**rpoK, DNA-directed RNA polymerase, subunit K, Methanococcus maripaludis [Q6LXM3]**

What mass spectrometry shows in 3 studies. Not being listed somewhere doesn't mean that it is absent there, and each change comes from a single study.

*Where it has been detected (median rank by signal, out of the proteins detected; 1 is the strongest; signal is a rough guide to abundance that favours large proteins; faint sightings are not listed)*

cultured cells (Methanococcus maripaludis with Desulfovibrio vulgaris) [no. 490 of 3000 (1 study)]
cultured cells [no. 400 of 730 (3 studies, 200 to 400)]

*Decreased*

syntrophic coculture of Methanococcus maripaludis and Desulfovibrio vulgaris; HR2 coculture sample 300 vs ancestral coculture: 5.1x (n=5)
syntrophic coculture of Methanococcus maripaludis and Desulfovibrio vulgaris; HR2 coculture sample 1000 vs ancestral coculture: 6x (n=5)